DG 18:1_18:2

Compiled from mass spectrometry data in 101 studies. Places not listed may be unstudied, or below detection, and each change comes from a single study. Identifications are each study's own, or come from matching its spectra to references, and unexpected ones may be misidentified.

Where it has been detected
blood plasma (Homo sapiens) | 16 studies
liver (Mus musculus) | 8 studies
blood plasma (Mus musculus) | 8 studies
feces (Homo sapiens) | 4 studies
heart (Mus musculus) | 4 studies
blood serum (Mus musculus) | 4 studies
blood serum (Homo sapiens) | 3 studies
cecal contents (Mus musculus) | 3 studies
blood plasma (Rattus norvegicus) | 3 studies
left ventricle (Homo sapiens) | 2 studies
MIA PaCa-2 cells (Homo sapiens) | 2 studies
brain (Mus musculus) | 2 studies
feces (Mus musculus) | 2 studies
bone marrow-derived macrophages (Mus musculus) | 2 studies
basal ganglia (Mus musculus) | 2 studies
cerebellum (Mus musculus) | 2 studies
cerebral cortex (Mus musculus) | 2 studies
hippocampus (Mus musculus) | 2 studies
hypothalamus (Mus musculus) | 2 studies
medulla (Mus musculus) | 2 studies
midbrain (Mus musculus) | 2 studies
olfactory bulb (Mus musculus) | 2 studies
pons (Mus musculus) | 2 studies
thalamus (Mus musculus) | 2 studies
liver tumor (Mus musculus) | 2 studies
colon contents (Mus musculus) | 2 studies
lung (Mus musculus) | 2 studies
right ventricle (Rattus norvegicus) | 2 studies
liver (Rattus norvegicus) | 2 studies
aerial parts (Arabidopsis thaliana) | 1 study
shoot (Arabidopsis thaliana) | 1 study
blood serum (Bos taurus) | 1 study
blood plasma (Canis lupus familiaris) | 1 study
MDCK cells (Canis lupus familiaris) | 1 study
17CM98 cells (Canis lupus familiaris) | 1 study
Abram cells (Canis lupus familiaris) | 1 study
Angus cells (Canis lupus familiaris) | 1 study
Bliley cells (Canis lupus familiaris) | 1 study
C2 cells (Canis lupus familiaris) | 1 study
CML10C2 cells (Canis lupus familiaris) | 1 study
CML6M cells (Canis lupus familiaris) | 1 study
CMT12 cells (Canis lupus familiaris) | 1 study
CMT27 cells (Canis lupus familiaris) | 1 study
CTAC cells (Canis lupus familiaris) | 1 study
Cindy-HSA cells (Canis lupus familiaris) | 1 study
D17 cells (Canis lupus familiaris) | 1 study
DH82 cells (Canis lupus familiaris) | 1 study
Den-HSA cells (Canis lupus familiaris) | 1 study
Gracie cells (Canis lupus familiaris) | 1 study
HMPOS cells (Canis lupus familiaris) | 1 study
Jones cells (Canis lupus familiaris) | 1 study
Kinsey cells (Canis lupus familiaris) | 1 study
McKinley cells (Canis lupus familiaris) | 1 study
Moresco cells (Canis lupus familiaris) | 1 study
Nike cells (Canis lupus familiaris) | 1 study
OS24 cells (Canis lupus familiaris) | 1 study
OSA8 cells (Canis lupus familiaris) | 1 study
PARKS cells (Canis lupus familiaris) | 1 study
SB cells (Canis lupus familiaris) | 1 study
STSA-1 cells (Canis lupus familiaris) | 1 study
Tyler1 cells (Canis lupus familiaris) | 1 study
Tyler2 cells (Canis lupus familiaris) | 1 study
Yamane cells (Canis lupus familiaris) | 1 study
skeletal muscle (Danio rerio) | 1 study
head (Drosophila melanogaster) | 1 study
whole body (Haemonchus contortus) | 1 study
latex (Hevea brasiliensis) | 1 study
latex (Hevea guianensis) | 1 study
latex (Hevea pauciflora) | 1 study
latex (Hevea spruceana) | 1 study
HEK293 cells (Homo sapiens) | 1 study
dried blood spots (Homo sapiens) | 1 study
tongue (Homo sapiens) | 1 study
liver (Homo sapiens) | 1 study
subcutaneous adipose tissue (Homo sapiens) | 1 study
visceral adipose tissue (Homo sapiens) | 1 study
melanoma xenograft tumor (Homo sapiens with Mus musculus) | 1 study
bone (Homo sapiens) | 1 study
adipose stem cells (Homo sapiens) | 1 study
fallopian tube epithelial cells (Homo sapiens) | 1 study
ovarian cancer cells (Homo sapiens) | 1 study
A375 cells (Homo sapiens) | 1 study
umbilical cord blood plasma (Homo sapiens) | 1 study
U2OS cells (Homo sapiens) | 1 study
MCF-7 cells (Homo sapiens) | 1 study
T-47D cells (Homo sapiens) | 1 study
A549 cells (Homo sapiens) | 1 study
PANC-1 cells (Homo sapiens) | 1 study
blood (Homo sapiens) | 1 study
white adipose tissue (Homo sapiens) | 1 study
adrenal gland (Mus musculus) | 1 study
brown adipose tissue (Mus musculus) | 1 study
ear skin (Mus musculus) | 1 study
eye (Mus musculus) | 1 study
kidney (Mus musculus) | 1 study
skeletal muscle (Mus musculus) | 1 study
small intestine (Mus musculus) | 1 study
testis (Mus musculus) | 1 study
white adipose tissue (Mus musculus) | 1 study
cecal contents (Mus musculus with Clostridioides difficile) | 1 study
blood plasma (Mus musculus with Plasmodium chabaudi) | 1 study
entorhinal cortex (Mus musculus) | 1 study
primary visual cortex (Mus musculus) | 1 study
cecum (Mus musculus with Escherichia coli) | 1 study
cecum (Mus musculus) | 1 study
retina (Mus musculus) | 1 study
cultured kidney cells (Mus musculus) | 1 study
lung (Mus musculus with Mycobacterium tuberculosis) | 1 study
adipose tissue (Mus musculus) | 1 study
inguinal adipose tissue (Mus musculus) | 1 study
perigonadal adipose tissue (Mus musculus) | 1 study
stomach contents (Mus musculus) | 1 study
proximal small intestine contents (Mus musculus) | 1 study
mid small intestine contents (Mus musculus) | 1 study
distal small intestine contents (Mus musculus) | 1 study
bone marrow myeloid cells (Mus musculus) | 1 study
heart ventricle (Mus musculus) | 1 study
bronchoalveolar lavage fluid (Mus musculus) | 1 study
CD8+ T cells (Mus musculus) | 1 study
mPDAC1 cells (Mus musculus) | 1 study
pancreatic tumor cancer cells (Mus musculus) | 1 study
pancreatic cancer cells (Mus musculus) | 1 study
gastrocnemius muscle (Mus musculus) | 1 study
perigonadal white adipose tissue (Mus musculus) | 1 study
white adipose tissue (Myotis lucifugus) | 1 study
aerial parts (Oryza sativa) | 1 study
blood serum (Rattus norvegicus) | 1 study
gastrocnemius muscle (Rattus norvegicus) | 1 study
heart (Rattus norvegicus) | 1 study
kidney (Rattus norvegicus) | 1 study
lung (Rattus norvegicus) | 1 study
aerial parts (Solanum melongena) | 1 study
feces (microbial community with Homo sapiens) | 1 study

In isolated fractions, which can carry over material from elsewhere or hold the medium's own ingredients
skeletal muscle, mitochondria (Homo sapiens) | 1 study
heart, mitochondria (Mus musculus) | 1 study
skeletal muscle, mitochondria (Mus musculus) | 1 study
kidney cortex, mitochondria (Rattus norvegicus) | 1 study

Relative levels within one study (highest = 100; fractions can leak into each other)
Mus musculus: cerebellum 100, medulla 83, pons 72, thalamus 68, down to hippocampus 31

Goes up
human A549 lung cancer cells with doxycycline-inducible NRF2 shRNA and rescue construct; doxycycline vs no doxycycline, luciferase construct: 1.8-fold (n=4)
blood plasma of fasted adult Beagle dogs in the tetracosactide study; tetracosactide (25 weeks) vs before treatment: 2.2-fold (n=6)
EDTA blood plasma of 10-month-old male db/m mice; night (ZT17) vs day (ZT5) in db/m mice: 2.1-fold (n=3)
plasma of female NZO/HILtJ mice; Plasmodium chabaudi infection vs uninfected: 1.9-fold (n=10)
plasma of mice bearing A375 human melanoma xenografts; long-chain triglyceride ketogenic diet vs control diet: 1.8-fold (n=11)
plasma of mice bearing A375 human melanoma xenografts; LCT-MCT ketogenic diet vs control diet: 1.5-fold (n=10)
plasma of mice bearing WM3000 human melanoma xenografts; long-chain triglyceride ketogenic diet vs control diet: 2-fold (n=12)
plasma of mice bearing WM3000 human melanoma xenografts; LCT-MCT ketogenic diet vs control diet: 2-fold (n=12)
blood plasma of rats fed a high-fat diet; after meal vs before meal, high-fat diet: 1.6-fold (n=10)
blood plasma of rats fed a high-fat diet vs blood plasma of rats fed a low-fat control diet; high-fat diet vs low-fat control diet, after meal: 1.7-fold (n=10)
blood plasma of adult male FVB/NJ mice; streptozotocin-induced diabetes (16 weeks) vs non-diabetic vehicle: 4.9-fold (n=6)
blood plasma of adult human donors; diabetic kidney disease vs healthy control: 1.6-fold (n=15)
serum of male C57BL/6 STAM-model mice at 7 weeks of age; STZ plus high-fat diet (STAM) vs control at 7 weeks of age: 4.1-fold (n=5)
serum of male C57BL/6 STAM-model mice at 10 weeks of age; STZ plus high-fat diet (STAM) vs control at 10 weeks of age: 1.8-fold (n=5)
bone marrow-derived macrophages from male C57BL/6J mice; acetylated LDL preload vs untreated: 7.8-fold (n=4)
bone marrow-derived macrophages from male C57BL/6J mice; TLR2 ligand (48 h) vs untreated: 1.8-fold (n=4)
bone marrow-derived macrophages from male C57BL/6J mice; TLR3 ligand (48 h) vs untreated: 2.1-fold (n=4)
bone marrow-derived macrophages from male C57BL/6J mice; TLR4 ligand (48 h) vs untreated: 3.5-fold (n=4); this study has 5 more such comparisons
bone marrow-derived macrophages from C57BL/6J mice; TLR2 ligand (48 h) vs untreated: 1.7-fold (n=4)
bone marrow-derived macrophages from C57BL/6J mice; TLR7 ligand (48 h) vs untreated: 1.7-fold (n=4)
bone marrow-derived macrophages from C57BL/6J mice; TLR9 ligand (48 h) vs untreated: 1.7-fold (n=4)
bone marrow-derived macrophages from mice; LPS plus IFNγ vs untreated: 16-fold (n=4)
left ventricle heart tissue of mice; infarct region 3 h after ischemia/reperfusion vs sham control: 3.5-fold (n=6)
left ventricle heart tissue of mice; border region 3 h after ischemia/reperfusion vs sham control: 3.7-fold (n=6)
liver of 8-10 week old male C57BL/6J mice; Fads2 knockout vs wild type: 2.1-fold (n=3)
liver of male C57BL/6 mice at 8 weeks of diet; trans-fat diet vs control diet, 8 weeks: 3.9-fold (n=6)
liver of male C57BL/6 mice at 24 weeks of diet; trans-fat diet vs control diet, 24 weeks: 8.8-fold (n=6)
mouse mPDAC1 pancreatic cancer cells cultured in RPMI; tung oil-BSA vs fatty acid-free BSA, cells in RPMI: 1.9-fold (n=3)
mouse mPDAC1 pancreatic cancer cells cultured in TIFM (tumor interstitial fluid medium); tung oil-BSA vs fatty acid-free BSA, cells in TIFM: 1.9-fold (n=3)
perigonadal white adipose tissue of adult mice; adipocyte-specific HSL knockout vs control: 18-fold (n=4)

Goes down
human A549 lung cancer cells with doxycycline-inducible NRF2 shRNA and rescue construct; NRF2 Neh4,5 mutant vs luciferase construct, both with doxycycline: 2.2-fold (n=4)
blood plasma of adult male FVB/N mice; swim training (4 weeks) vs non-swimming: 2.8-fold (n=6)
blood plasma of 26-week-old female mice; alkylglycerol diet vs standard chow, in non-transgenic mice: 1.6-fold (n=11)
serum of adult mice; whole-body Gclc knockout vs wild type, both tamoxifen-treated: 3.3-fold (n=4)
activated OT-I CD8+ T cells from mice expanded in culture; phosphoethanolamine (1 day) vs control medium: 4.6-fold (n=5)
activated OT-I CD8+ T cells from mice expanded in culture; phosphoethanolamine (3 days) vs control medium: 4.3-fold (n=5)
activated OT-I CD8+ T cells from mice expanded in culture; phosphoethanolamine (5 days) vs control medium: 4.6-fold (n=5)
caecal contents of adult male conventional C57BL/6J mice; restraint stress (collected 45 min later) vs naive: 2.7-fold (n=7)
luminal contents of the cecum of C57BL/6 mice; amoxicillin vs vehicle: 3.2-fold (n=6)
left ventricle heart tissue of mice; infarct region 3 days after ischemia/reperfusion vs sham control: 2.3-fold (n=6)
left ventricle heart tissue of mice; border region 3 days after ischemia/reperfusion vs sham control: 2.1-fold (n=6)
ventricles of 26-week-old female mice; alkylglycerol diet vs standard chow, in dilated cardiomyopathy: 2.1-fold (n=7)
ventricles of 26-week-old female mice; alkylglycerol diet vs standard chow, in non-transgenic mice: 2.7-fold (n=11)
ventricles of 26-week-old male mice; alkylglycerol diet vs standard chow, in dilated cardiomyopathy: 1.8-fold (n=8)
ventricles of 26-week-old male mice; alkylglycerol diet vs standard chow, in non-transgenic mice: 2.7-fold (n=7)
lung of adult female BALB/c mice; 4 weeks after Mycobacterium tuberculosis infection vs uninfected: 1.6-fold (n=6)
lung of adult female BALB/c mice; 12 weeks after Mycobacterium tuberculosis infection vs uninfected: 1.5-fold (n=5)
right ventricular free wall of adult male rats; monocrotaline with vehicle vs control: 1.7-fold (n=10)

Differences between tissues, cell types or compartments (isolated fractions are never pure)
brain regions of 92-week-old wild-type C57BL/6N mice; cerebellum vs cerebral cortex: 2.2-fold higher (n=16)
left ventricle heart tissue of mice; infarct vs remote region 3 days after ischemia/reperfusion: 1.8-fold lower (n=6)